Equus caballus K Homology domain-containing protein (PCBP2)

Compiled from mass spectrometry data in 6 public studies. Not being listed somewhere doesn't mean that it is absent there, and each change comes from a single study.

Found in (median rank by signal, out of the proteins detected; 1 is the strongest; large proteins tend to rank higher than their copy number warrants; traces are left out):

- superficial digital flexor tendon; no. 320 of 4600 (1 study)
- deep digital flexor tendon; no. 310 of 3900 (1 study)
- common digital extensor tendon; no. 310 of 3800 (1 study)
- articular cartilage; no. 290 of 3000 (1 study)
- dental pulp; no. 280 of 880 (1 study)
- endometrium; no. 450 of 2000 (1 study)
- synovial fluid; no. 380 of 670 (1 study)
- myofibroblasts; no. 870 of 3200 (1 study)